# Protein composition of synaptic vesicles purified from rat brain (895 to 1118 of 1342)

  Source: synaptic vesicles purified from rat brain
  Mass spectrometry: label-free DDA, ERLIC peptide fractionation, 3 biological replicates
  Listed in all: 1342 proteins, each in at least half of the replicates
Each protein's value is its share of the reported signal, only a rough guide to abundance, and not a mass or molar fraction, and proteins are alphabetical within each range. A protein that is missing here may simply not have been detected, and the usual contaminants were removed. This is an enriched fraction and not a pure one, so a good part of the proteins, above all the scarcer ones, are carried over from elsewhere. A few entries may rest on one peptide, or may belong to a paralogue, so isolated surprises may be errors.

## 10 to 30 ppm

| Gene name | Protein |
| --- | --- |
| Abce1 | ATP-binding cassette, sub-family E (OABP), member 1 |
| Abhd17a | Alpha/beta hydrolase domain-containing protein 17A |
| Acaca | Acetyl-CoA carboxylase 1 |
| Acot11 | Protein Acot11 |
| Acsbg1 | Long-chain-fatty-acid--CoA ligase ACSBG1 |
| Acsl3 | Fatty acid CoA ligase Acsl3 |
| Adgrl3 | Adhesion G protein-coupled receptor L3 |
| Agfg1 | Arf-GAP domain and FG repeat-containing protein 1 |
| Agpat4 | 1-acyl-sn-glycerol-3-phosphate acyltransferase delta |
| Ahcy | Adenosylhomocysteinase |
| Aifm3 | Protein Aifm3 |
| Aldh3a2 | Aldehyde dehydrogenase |
| Anxa3 | Annexin A3 |
| Ap1ar | Protein Ap1ar |
| Ap3b2 | AP-3 complex subunit beta |
| Aplp1 | Protein Aplp1 |
| Apmap | Adipocyte plasma membrane-associated protein |
| Arhgef2 | Rho guanine nucleotide exchange factor 2 |
| Arhgef7 | Rho guanine nucleotide exchange factor 7 |
| Arpc1b | Actin-related protein 2/3 complex subunit 1B |
| Asphd2 | Aspartate beta-hydroxylase domain-containing protein 2 |
| B0BNC9 | Quinone oxidoreductase-like protein 2 |
| B2m | Beta-2-microglobulin |
| Bag2 | Protein Bag2 |
| Baiap3 | Protein Baiap3 |
| Bnip1 | Vesicle transport protein SEC20 |
| C1qtnf4 | Protein C1qtnf4 |
| Ca4 | Carbonic anhydrase 4 |
| Cad | DNA fragmentation factor subunit beta |
| Ccdc13 | Protein Ccdc13 |
| Ccdc177 | Protein Ccdc177 |
| Ccdc85a | Protein Ccdc85a |
| Cck | Cholecystokinin |
| Cep164 | Protein Cep164 |
| Ckap5 | Protein Ckap5 |
| Clip3 | Protein Clip3 |
| Cmya5 | Protein Cmya5 |
| Ctsd | Cathepsin D |
| Cyb5b | Cytochrome b5 type B |
| Cyb5r3 | NADH-cytochrome b5 reductase 3 |
| Dag1 | Protein Dag1 |
| Dbh | Dopamine beta-hydroxylase |
| Ddah2 | Putative hydrolase DDAH2 |
| Ddx1 | ATP-dependent RNA helicase DDX1 |
| Ddx3x | Protein Ddx3x |
| Dhrs7 | Protein Dhrs7 |
| Dlg1 | Disks large homolog 1 |
| Dnajb1 | DnaJ (Hsp40) homolog, subfamily B, member 1 (Predicted), isoform CRA_b |
| Dnajb4 | DnaJ (Hsp40) homolog, subfamily B, member 4 |
| Dock3 | Protein Dock3 |
| Dock4 | Protein Dock4 |
| Dtna | Dystrobrevin |
| Dtnb | Dystrobrevin |
| Dync1li1 | Cytoplasmic dynein 1 light intermediate chain 1 |
| Edil3 | Protein Edil3 |
| Eef2 | Elongation factor 2 |
| Elmo1 | Engulfment and cell motility 1, ced-12 homolog (C. elegans) (Predicted), isoform CRA_a |
| Elmo2 | Engulfment and cell motility 2, ced-12 homolog (C. elegans), isoform CRA_b |
| Epha6 | Ephrin type-A receptor 6 |
| Epha7 | Ephrin type-A receptor 7 |
| Ephb3 | Eph receptor B3 (Predicted) |
| Exoc1 | Protein Exoc1 |
| Exoc2 | Exocyst complex component 2 |
| Exoc3 | Exocyst complex component 3 |
| Exoc5 | Exocyst complex component 5 |
| Exoc6 | Exocyst complex component 6 |
| Exoc6b | Protein Exoc6b |
| Exoc7 | Exocyst complex component 7 |
| Faah | Fatty-acid amide hydrolase 1 |
| Fabp7 | Fatty acid-binding protein, brain |
| Faf2 | FAS-associated factor 2 |
| Farsa | Phenylalanine--tRNA ligase alpha subunit |
| Fgfr1 | Fibroblast growth factor receptor 1 |
| Fkbp3 | Peptidyl-prolyl cis-trans isomerase |
| Fkbp7 | Protein Fkbp7 |
| Fnbp1 | Formin-binding protein 1 |
| Fscn1 | Fascin |
| Gabbr2 | Gamma-aminobutyric acid type B receptor subunit 2 |
| Gde1 | Glycerophosphodiester phosphodiesterase 1 |
| Gdpd1 | Glycerophosphodiester phosphodiesterase domain-containing protein 1 |
| Gfra2 | Glial cell line derived neurotrophic factor family receptor alpha 2 |
| Git2 | ARF GTPase-activating protein GIT2 |
| Gja1 | Gap junction alpha-1 protein |
| GLTP | Glycolipid transfer protein |
| Gng5 | Guanine nucleotide-binding protein subunit gamma |
| Gsta3 | Glutathione S-transferase alpha-3 |
| Hcn1 | Potassium/sodium hyperpolarization-activated cyclic nucleotide-gated channel 1 |
| Hint1 | Adenosine 5'-monophosphoramidase HINT1 |
| Hip1r | Protein Hip1r |
| Hyou1 | Hyou1 protein |
| Inpp5a | Inositol polyphosphate-5-phosphatase A |
| Islr2 | Protein Islr2 |
| Itfg1 | Itfg1 protein |
| Itgav | Protein Itgav |
| Jam3 | Junctional adhesion molecule C |
| Jup | Junction plakoglobin |
| Kcnab1 | Voltage-gated potassium channel subunit beta-1 |
| Kif2a | Kinesin-like protein |
| Klc2 | Kinesin light chain 2 (Predicted), isoform CRA_b |
| Ktn1 | Protein Ktn1 |
| Lancl1 | Glutathione S-transferase LANCL1 |
| Ldah | Lipid droplet-associated hydrolase |
| Lman2 | Lman2 protein |
| LOC103691423 | Protein LOC100361079 |
| LOC361635 | Protein LOC361635 |
| LOC681355 | Protein LOC681355 |
| Lrpap1 | Alpha-2-macroglobulin receptor-associated protein |
| Lypla2 | Acyl-protein thioesterase 2 |
| Map2k1 | Dual specificity mitogen-activated protein kinase kinase 1 |
| Map2k2 | Dual specificity mitogen-activated protein kinase kinase 2 |
| Map2k7 | Dual specificity mitogen-activated protein kinase kinase 7 |
| Map4k4 | Protein Map4k4 |
| Mapk10 | Mitogen-activated protein kinase |
| Mapk8 | Mitogen-activated protein kinase 8 |
| Mark4 | Protein Mark4 |
| Mink1 | Misshapen-like kinase 1 |
| Mrps36 | Protein Mrps36 |
| Msn | Moesin |
| Mtmr6 | Phosphatidylinositol-3,5-bisphosphate 3-phosphatase MTMR6 |
| Myadm | Myadm protein |
| Mycbp2 | Protein Mycbp2 |
| Myh14 | Protein Myh14 |
| Ncs1 | Neuronal calcium sensor 1 |
| Necap2 | Adaptin ear-binding coat-associated protein 2 |
| Neo1 | Neogenin |
| Nos1 | Nitric oxide synthase |
| Ntrk2 | BDNF/NT-3 growth factors receptor |
| Ntrk3 | NT-3 growth factor receptor |
| Ophn1 | Oligophrenin-1 |
| Pcbp2 | Pcbp2 protein |
| Pcbp4 | Protein Pcbp4 |
| Pcsk1n | ProSAAS |
| Pde10a | cAMP and cAMP-inhibited cGMP 3',5'-cyclic phosphodiesterase 10A |
| Pfn1 | Profilin-1 |
| Pgap1 | GPI inositol-deacylase |
| Phf24 | Protein Phf24 |
| Phkb | Protein Phkb |
| Pip5k1c | Phosphatidylinositol 4-phosphate 5-kinase type-1 gamma |
| Pitpnm2 | Protein Pitpnm2 |
| Plcb1 | 1-phosphatidylinositol 4,5-bisphosphate phosphodiesterase beta-1 |
| Plcxd2 | Protein Plcxd2 |
| Plxna3 | Plexin-A3 |
| Ppp1r21 | Protein Ppp1r21 |
| Ppp2ca | Serine/threonine-protein phosphatase 2A catalytic subunit alpha isoform |
| Ppp2cb | Serine/threonine-protein phosphatase 2A catalytic subunit beta isoform |
| Ppp3r1 | Calcineurin subunit B type 1 |
| Prkar2a | cAMP-dependent protein kinase type II-alpha regulatory subunit |
| Prkcsh | Protein Prkcsh |
| Prpsap1 | Phosphoribosyl pyrophosphate synthase-associated protein 1 |
| Prpsap2 | Phosphoribosyl pyrophosphate synthase-associated protein 2 |
| Prx | Periaxin |
| Psmd12 | Proteasome (Prosome, macropain) 26S subunit, non-ATPase, 12 |
| Psmd7 | Proteasome (Prosome, macropain) 26S subunit, non-ATPase, 7 (Predicted) |
| Ptp4a2 | Protein tyrosine phosphatase type IVA 2 |
| Rab11fip2 | Protein Rab11fip2 |
| Rab11fip5 | Protein Rab11fip5 |
| Rab27a | Ras-related protein Rab-27A |
| Rasgrf2 | Ras-specific guanine nucleotide-releasing factor 2 |
| Rasgrp2 | RAS guanyl-releasing protein 2 |
| Rcn2 | Reticulocalbin-2 |
| Rdh11 | Protein Rdh11 |
| Rdx | Protein Rdx |
| Reep1 | Receptor expression-enhancing protein |
| Reep2 | Receptor expression-enhancing protein |
| RGD1311805 | Protein RGD1311805 |
| Rgs6 | Regulator of G-protein-signaling 6 |
| Rgs7 | Regulator of G-protein signaling 7 |
| Rock2 | Rho-associated protein kinase |
| Rpl13a | Large ribosomal subunit protein uL13 |
| Rpl19 | Large ribosomal subunit protein eL19 |
| Rpl36a | Large ribosomal subunit protein eL42 |
| Rpl39 | 60S ribosomal protein L39 |
| Rpn2 | Dolichyl-diphosphooligosaccharide--protein glycosyltransferase subunit 2 |
| Rps16 | Small ribosomal subunit protein uS9 |
| Rps19 | Small ribosomal subunit protein eS19 |
| Rsl1d1 | Ribosomal L1 domain-containing protein 1 |
| Rtcb | RNA-splicing ligase RtcB homolog |
| Rundc3a | Protein Rundc3a |
| Scg2 | Secretogranin-2 |
| Scg3 | Secretogranin III, isoform CRA_a |
| Sec62 | Translocation protein SEC62 |
| Sema4f | Semaphorin-4F |
| Serinc5 | Serine incorporator 5 |
| Sidt1 | SID1 transmembrane family member 1 |
| Sipa1l1 | Signal-induced proliferation-associated 1 like 1, isoform CRA_b |
| Slc20a2 | Sodium-dependent phosphate transporter 2 |
| Slc27a4 | Protein Slc27a4 |
| Slc4a8 | Anion exchange protein |
| Slc9a1 | Sodium/hydrogen exchanger 1 |
| Spcs2 | Protein Spcs2 |
| Stim1 | Stromal interaction molecule 1 |
| Stmn3 | Stathmin |
| Stx8 | Syntaxin-8 |
| Susd2 | Protein Susd2 |
| Syt11 | Synaptotagmin-11 |
| Syt3 | Synaptotagmin III, isoform CRA_a |
| Syt6 | Synaptotagmin-6 |
| Syt9 | Synaptotagmin-9 |
| Tm9sf2 | Transmembrane 9 superfamily member 2 |
| Tm9sf4 | Transmembrane 9 superfamily member |
| Tmed7 | Transmembrane emp24 domain-containing protein 7 |
| Tmem151b | Protein Tmem151b |
| Tmem33 | Transmembrane protein 33 |
| Tmem63b | Protein Tmem63b |
| Tnik | Protein Tnik |
| Tomm34 | Mitochondrial import receptor subunit TOM34 |
| Tpbg | Trophoblast glycoprotein |
| Ttyh2 | Protein tweety homolog |
| Ubxn4 | UBX domain-containing protein 4 |
| Uggt1 | UDP-glucose:glycoprotein glucosyltransferase 1 |
| Ugp2 | Protein Ugp2 |
| Vac14 | Protein VAC14 homolog |
| Vamp4 | Protein Vamp4 |
| Vcl | Vinculin |
| Vcp | Transitional endoplasmic reticulum ATPase |
| Vcpip1 | Deubiquitinating protein VCPIP1 |
| Vps11 | Protein Vps11 |
| Vps16 | Protein Vps16 |
| Vps18 | Protein Vps18 |
| Vps29 | Vacuolar protein sorting-associated protein 29 |
| Vps33a | Vacuolar protein sorting-associated protein 33A |
| Vps35l | VPS35 endosomal protein-sorting factor-like |
| Yipf1 | Protein YIPF1 |
| Yipf5 | Protein YIPF5 |